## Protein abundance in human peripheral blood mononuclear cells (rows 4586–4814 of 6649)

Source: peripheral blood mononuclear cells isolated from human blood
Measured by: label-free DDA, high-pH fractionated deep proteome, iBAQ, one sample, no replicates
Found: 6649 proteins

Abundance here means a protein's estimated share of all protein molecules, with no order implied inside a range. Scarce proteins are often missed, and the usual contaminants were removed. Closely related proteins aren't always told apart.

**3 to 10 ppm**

| gene | protein id | description |
| --- | --- | --- |
| A0A0J9YYD9 | A0A0J9YYD9 | Tudor domain-containing protein |
| AAGAB | Q6PD74 | Alpha- and gamma-adaptin-binding protein p34 |
| AARSD1 | Q9BTE6 | Alanyl-tRNA editing protein Aarsd1 |
| ABCB10 | Q9NRK6 | ATP-binding cassette sub-family B member 10, mitochondrial |
| ABCC1 | P33527 | Multidrug resistance-associated protein 1 |
| ABI2 | Q9NYB9 | Abl interactor 2 |
| ACP3 | P15309 | Prostatic acid phosphatase |
| ADAT2 | Q7Z6V5 | tRNA-specific adenosine deaminase 2 |
| ADGRG1 | Q9Y653 | Adhesion G-protein coupled receptor G1 |
| AHCYL2 | Q96HN2 | Adenosylhomocysteinase 3 |
| AK4 | P27144 | Adenylate kinase 4, mitochondrial |
| ALG9 | Q9H6U8 | Alpha-1,2-mannosyltransferase ALG9 |
| AP4M1 | O00189 | AP-4 complex subunit mu-1 |
| APLP2 | Q06481 | Amyloid beta precursor like protein 2 |
| APOBEC3A/APOBEC3B | P31941 | DNA dC->dU-editing enzyme APOBEC-3A |
| ARID1B | Q8NFD5 | AT-rich interactive domain-containing protein 1B |
| BAK1 | Q16611 | Bcl-2 homologous antagonist/killer |
| BCL11B | Q9C0K0 | B-cell lymphoma/leukemia 11B |
| BOP1 | Q14137 | Ribosome biogenesis protein BOP1 |
| BTD | P43251 | Biotinidase |
| BTLA | Q7Z6A9 | B- and T-lymphocyte attenuator |
| C1GALT1 | Q9NS00 | Glycoprotein-N-acetylgalactosamine 3-beta-galactosyltransferase 1 |
| C5 | P01031 | Complement C5 |
| C6orf120 | Q7Z4R8 | UPF0669 protein C6orf120 |
| C8B | P07358 | Complement component C8 beta chain |
| CCDC97 | Q96F63 | Coiled-coil domain-containing protein 97 |
| CCNH | P51946 | Cyclin-H |
| CCNK | O75909 | Cyclin-K |
| CCNL2 | Q96S94 | Cyclin-L2 |
| CD101 | Q93033 | Immunoglobulin superfamily member 2 |
| CD34 | P28906 | Hematopoietic progenitor cell antigen CD34 |
| CD40LG | P29965 | CD40 ligand |
| CD5 | P06127 | T-cell surface glycoprotein CD5 |
| CDC23 | Q9UJX2 | Cell division cycle protein 23 homolog |
| CDC42EP3 | Q9UKI2 | Cdc42 effector protein 3 |
| CEBPE | Q15744 | CCAAT/enhancer-binding protein epsilon |
| CENPC | Q03188 | Centromere protein C |
| CEP250 | Q9BV73 | Centrosome-associated protein CEP250 |
| CHAC2 | Q8WUX2 | Glutathione-specific gamma-glutamylcyclotransferase 2 |
| CHD1L | Q86WJ1 | Chromodomain-helicase-DNA-binding protein 1-like |
| CIAO3 | Q9H6Q4 | Cytosolic iron-sulfur assembly component 3 |
| CLEC4A | Q9UMR7 | C-type lectin domain family 4 member A |
| CLSTN1 | O94985 | Calsyntenin-1 |
| CLYBL | Q8N0X4 | Citramalyl-CoA lyase, mitochondrial |
| CNOT10 | Q9H9A5 | CCR4-NOT transcription complex subunit 10 |
| CSF2RA | P15509 | Granulocyte-macrophage colony-stimulating factor receptor subunit alpha |
| CSNK1D/CSNK1E | P48730 | Casein kinase I isoform delta |
| CTR9 | Q6PD62 | RNA polymerase-associated protein CTR9 homolog |
| CUSTOS | Q96C57 | Protein CUSTOS |
| CX3CR1 | P49238 | CX3C chemokine receptor 1 |
| CYB5R4 | Q7L1T6 | Cytochrome b5 reductase 4 |
| DCAF13 | Q9NV06 | DDB1- and CUL4-associated factor 13 |
| DDHD2 | O94830 | Triacylglycerol hydrolase DDHD2 |
| DGAT1 | O75907 | Diacylglycerol O-acyltransferase 1 |
| DIDO1 | Q9BTC0 | Death-inducer obliterator 1 |
| EHHADH | Q08426 | Peroxisomal bifunctional enzyme |
| EIF2D | P41214 | Eukaryotic translation initiation factor 2D |
| ELP6 | Q0PNE2 | Elongator complex protein 6 |
| ERCC5 | P28715 | DNA excision repair protein ERCC-5 |
| ERGIC2 | Q96RQ1 | Endoplasmic reticulum-Golgi intermediate compartment protein 2 |
| EYA3 | Q99504 | Protein phosphatase EYA3 |
| FAM120B | Q96EK7 | Constitutive coactivator of peroxisome proliferator-activated receptor gamma |
| FARS2 | O95363 | Phenylalanine--tRNA ligase, mitochondrial |
| FOXRED1 | Q96CU9 | FAD-dependent oxidoreductase domain-containing protein 1 |
| FPGT | O14772 | Fucose-1-phosphate guanylyltransferase |
| FRY | Q5TBA9 | Protein furry homolog |
| GATAD2B | Q8WXI9 | Transcriptional repressor p66-beta |
| GCC1 | Q96CN9 | GRIP and coiled-coil domain-containing protein 1 |
| GEMIN6 | Q8WXD5 | Gem-associated protein 6 |
| GFM2 | Q969S9 | Ribosome-releasing factor 2, mitochondrial |
| GNPAT | O15228 | Dihydroxyacetone phosphate acyltransferase |
| GOLM2 | Q6P4E1 | Protein GOLM2 |
| GRK5 | P34947 | G protein-coupled receptor kinase 5 |
| GTF2A1 | P52655 | Transcription initiation factor IIA subunit 1 |
| HARS2 | P49590 | Histidine--tRNA ligase, mitochondrial |
| HAUS7 | Q99871 | HAUS augmin-like complex subunit 7 |
| HDAC3 | O15379 | Histone deacetylase 3 |
| HEATR5B | Q9P2D3 | HEAT repeat-containing protein 5B |
| HIRIP3 | Q9BW71 | HIRA-interacting protein 3 |
| HSPA2 | P54652 | Heat shock-related 70 kDa protein 2 |
| IGHV3-7 | P01780 | Immunoglobulin heavy variable 3-7 |
| INO80C | Q6PI98 | INO80 complex subunit C |
| INTS12 | Q96CB8 | Integrator complex subunit 12 |
| IPO11 | Q9UI26 | Importin-11 |
| IRF2BP1 | Q8IU81 | Interferon regulatory factor 2-binding protein 1 |
| IRF9 | Q00978 | Interferon regulatory factor 9 |
| ITGAV | P06756 | Integrin alpha-V |
| JAML | Q86YT9 | Junctional adhesion molecule-like |
| KAT8 | Q9H7Z6 | Histone acetyltransferase KAT8 |
| LAS1L | Q9Y4W2 | Ribosomal biogenesis protein LAS1L |
| LENG1 | Q96BZ8 | Leukocyte receptor cluster member 1 |
| LRRK2 | Q5S007 | Leucine-rich repeat serine/threonine-protein kinase 2 |
| LRSAM1 | Q6UWE0 | E3 ubiquitin-protein ligase LRSAM1 |
| LSG1 | Q9H089 | Large subunit GTPase 1 homolog |
| MARK3 | P27448 | MAP/microtubule affinity-regulating kinase 3 |
| MBD1 | Q9UIS9 | Methyl-CpG-binding domain protein 1 |
| MDC1 | Q14676 | Mediator of DNA damage checkpoint protein 1 |
| MED30 | Q96HR3 | Mediator of RNA polymerase II transcription subunit 30 |
| MED6 | O75586 | Mediator of RNA polymerase II transcription subunit 6 |
| MED8 | Q96G25 | Mediator of RNA polymerase II transcription subunit 8 |
| MEN1 | O00255 | Menin |
| MEPCE | Q7L2J0 | 7SK snRNA methylphosphate capping enzyme |
| MFSD6 | Q6ZSS7 | Major facilitator superfamily domain-containing protein 6 |
| MGME1 | Q9BQP7 | Mitochondrial genome maintenance exonuclease 1 |
| MICALL1 | Q8N3F8 | MICAL-like protein 1 |
| MLST8 | Q9BVC4 | Target of rapamycin complex subunit LST8 |
| MPHOSPH8 | Q99549 | M-phase phosphoprotein 8 |
| MPLKIP | Q8TAP9 | M-phase-specific PLK1-interacting protein |
| MROH1 | Q8NDA8 | Maestro heat-like repeat-containing protein family member 1 |
| MRPL10 | Q7Z7H8 | Large ribosomal subunit protein uL10m |
| MRPS10 | P82664 | Small ribosomal subunit protein uS10m |
| MRPS11 | P82912 | Small ribosomal subunit protein uS11m |
| MRPS24 | Q96EL2 | Small ribosomal subunit protein uS3m |
| MRPS28 | Q9Y2Q9 | Small ribosomal subunit protein bS1m |
| MRPS5 | P82675 | Small ribosomal subunit protein uS5m |
| MTMR9 | Q96QG7 | Myotubularin-related protein 9 |
| MYH10 | P35580 | Myosin-10 |
| NAA16 | Q6N069 | N-alpha-acetyltransferase 16, NatA auxiliary subunit |
| NAA80 | Q93015 | N-alpha-acetyltransferase 80 |
| NDC1 | Q9BTX1 | Nucleoporin NDC1 |
| NF2 | P35240 | Merlin |
| NFAM1 | Q8NET5 | NFAT activation molecule 1 |
| NFATC1 | O95644 | Nuclear factor of activated T-cells, cytoplasmic 1 |
| NFKBIE | O00221 | NF-kappa-B inhibitor epsilon |
| NOB1 | Q9ULX3 | RNA-binding protein NOB1 |
| NOL12 | Q9UGY1 | Nucleolar protein 12 |
| NPM3 | O75607 | Nucleoplasmin-3 |
| NUDT3 | O95989 | Diphosphoinositol polyphosphate phosphohydrolase 1 |
| NUFIP2 | Q7Z417 | FMR1-interacting protein NUFIP2 |
| ODF2 | Q5BJF6 | Outer dense fiber protein 2 |
| OSBPL2 | Q9H1P3 | Oxysterol-binding protein-related protein 2 |
| OSBPL3 | Q9H4L5 | Oxysterol-binding protein-related protein 3 |
| OTUD4 | Q01804 | OTU domain-containing protein 4 |
| PANK2 | Q9BZ23 | Pantothenate kinase 2, mitochondrial |
| PCF11 | O94913 | Pre-mRNA cleavage complex 2 protein Pcf11 |
| PDE6D | O43924 | Retinal rod rhodopsin-sensitive cGMP 3',5'-cyclic phosphodiesterase subunit delta |
| PGM3 | O95394 | Phosphoacetylglucosamine mutase |
| PHF6 | Q8IWS0 | PHD finger protein 6 |
| PHIP | Q8WWQ0 | PH-interacting protein |
| PITPNM1 | O00562 | Membrane-associated phosphatidylinositol transfer protein 1 |
| PLBD2 | Q8NHP8 | Putative phospholipase B-like 2 |
| PLEKHA8/PLEKHA8P1 | Q96JA3 | Pleckstrin homology domain-containing family A member 8 |
| PNISR | Q8TF01 | Arginine/serine-rich protein PNISR |
| POLDIP2 | Q9Y2S7 | Polymerase delta-interacting protein 2 |
| POLR2M | P0CAP2 | DNA-directed RNA polymerase II subunit GRINL1A |
| POM121C | A8CG34 | Nuclear envelope pore membrane protein POM 121C |
| PPAN | Q9NQ55 | Suppressor of SWI4 1 homolog |
| PRRC2A | P48634 | Protein PRRC2A |
| PTGR2 | Q8N8N7 | Prostaglandin reductase 2 |
| PTPN9 | P43378 | Tyrosine-protein phosphatase non-receptor type 9 |
| RANGRF | Q9HD47 | Ran guanine nucleotide release factor |
| RASSF3 | Q86WH2 | Ras association domain-containing protein 3 |
| RBBP6 | Q7Z6E9 | E3 ubiquitin-protein ligase RBBP6 |
| RBM6 | P78332 | RNA-binding protein 6 |
| RCOR3 | Q9P2K3 | REST corepressor 3 |
| RFC1 | P35251 | Replication factor C subunit 1 |
| RFC3 | P40938 | Replication factor C subunit 3 |
| RFXAP | O00287 | Regulatory factor X-associated protein |
| RGS3 | P49796 | Regulator of G-protein signaling 3 |
| RNF25 | Q96BH1 | E3 ubiquitin-protein ligase RNF25 |
| RPAP1 | Q9BWH6 | RNA polymerase II-associated protein 1 |
| RRM2B | Q7LG56 | Ribonucleoside-diphosphate reductase subunit M2 B |
| RRP7A | Q9Y3A4 | Ribosomal RNA-processing protein 7 homolog A |
| RSBN1L | Q6PCB5 | Lysine-specific demethylase RSBN1L |
| RSF1 | Q96T23 | Remodeling and spacing factor 1 |
| SEC14L5 | O43304 | SEC14-like protein 5 |
| SELENOO | Q9BVL4 | Protein adenylyltransferase SelO, mitochondrial |
| SIRPG | Q9P1W8 | Signal-regulatory protein gamma |
| SLC15A4 | Q8N697 | Solute carrier family 15 member 4 |
| SLC25A22/SLC25A18 | Q9H936 | Mitochondrial glutamate carrier 1 |
| SLU7 | O95391 | Pre-mRNA-splicing factor SLU7 |
| SMARCD1 | Q96GM5 | SWI/SNF-related matrix-associated actin-dependent regulator of chromatin subfamily D member 1 |
| SMG9 | Q9H0W8 | Nonsense-mediated mRNA decay factor SMG9 |
| SOWAHD | A6NJG2 | Ankyrin repeat domain-containing protein SOWAHD |
| SPOUT1 | Q5T280 | 28S rRNA (uridine-N(3))-methyltransferase |
| STAB1 | Q9NY15 | Stabilin-1 |
| STAG1 | Q8WVM7 | Cohesin subunit SA-1 |
| STK17A | Q9UEE5 | Serine/threonine-protein kinase 17A |
| SUDS3 | Q9H7L9 | Sin3 histone deacetylase corepressor complex component SDS3 |
| SUGP2 | Q8IX01 | SURP and G-patch domain-containing protein 2 |
| SUMF1 | Q8NBK3 | Formylglycine-generating enzyme |
| SYNE1 | Q8NF91 | Nesprin-1 |
| TAF4 | O00268 | Transcription initiation factor TFIID subunit 4 |
| TAF8 | Q7Z7C8 | Transcription initiation factor TFIID subunit 8 |
| TASOR | Q9UK61 | Protein TASOR |
| TBC1D10A | Q9BXI6 | TBC1 domain family member 10A |
| TEC | P42680 | Tyrosine-protein kinase Tec |
| TEPSIN | Q96N21 | AP-4 complex accessory subunit Tepsin |
| TFIP11 | Q9UBB9 | Tuftelin-interacting protein 11 |
| TFPI | P10646 | Tissue factor pathway inhibitor |
| TGFBR2 | P37173 | TGF-beta receptor type-2 |
| TGFBRAP1 | Q8WUH2 | Transforming growth factor-beta receptor-associated protein 1 |
| TK2 | O00142 | Thymidine kinase 2, mitochondrial |
| TMEM214 | Q6NUQ4 | Transmembrane protein 214 |
| TMEM222 | Q9H0R3 | Transmembrane protein 222 |
| TMEM65 | Q6PI78 | Transmembrane protein 65 |
| TRIM33 | Q9UPN9 | E3 ubiquitin-protein ligase TRIM33 |
| TRIOBP | Q9H2D6 | TRIO and F-actin-binding protein |
| TRUB1 | Q8WWH5 | Pseudouridylate synthase TRUB1 |
| TSC22D1 | Q15714 | TSC22 domain family protein 1 |
| TSR1 | Q2NL82 | Pre-rRNA-processing protein TSR1 homolog |
| TTC33 | Q6PID6 | Tetratricopeptide repeat protein 33 |
| TUBA1A | Q71U36 | Tubulin alpha-1A chain |
| UBE2E2 | Q96LR5 | Ubiquitin-conjugating enzyme E2 E2 |
| UBFD1 | O14562 | Ubiquitin domain-containing protein UBFD1 |
| ULK3 | Q6PHR2 | Serine/threonine-protein kinase ULK3 |
| UNC119 | Q13432 | Protein unc-119 homolog A |
| UPF2 | Q9HAU5 | Regulator of nonsense transcripts 2 |
| USF2 | Q15853 | Upstream stimulatory factor 2 |
| USP11 | P51784 | Ubiquitin carboxyl-terminal hydrolase 11 |
| USP8 | P40818 | Ubiquitin carboxyl-terminal hydrolase 8 |
| UTP23 | Q9BRU9 | rRNA-processing protein UTP23 homolog |
| UTP4 | Q969X6 | U3 small nucleolar RNA-associated protein 4 homolog |
| UVRAG | Q9P2Y5 | UV radiation resistance-associated gene protein |
| VIRMA | Q69YN4 | Protein virilizer homolog |
| VNN1 | O95497 | Pantetheinase |
| VPS72 | Q15906 | Vacuolar protein sorting-associated protein 72 homolog |
| VRK3 | Q8IV63 | Serine/threonine-protein kinase VRK3 |
| WDR36 | Q8NI36 | WD repeat-containing protein 36 |
| WDR45 | Q9Y484 | WD repeat domain phosphoinositide-interacting protein 4 |
| WDR70 | Q9NW82 | WD repeat-containing protein 70 |
| WDR74 | Q6RFH5 | WD repeat-containing protein 74 |
| WDR81 | Q562E7 | WD repeat-containing protein 81 |
| XPO4 | Q9C0E2 | Exportin-4 |
| XRN1 | Q8IZH2 | 5'-3' exoribonuclease 1 |
| YTHDF1 | Q9BYJ9 | YTH domain-containing family protein 1 |
| ZC3H13 | Q5T200 | Zinc finger CCCH domain-containing protein 13 |
| ZNG1A/ZNG1B/ZNG1E/… | Q9BRT8 | Zinc-regulated GTPase metalloprotein activator 1A |
| ZNRD2 | O60232 | Protein ZNRD2 |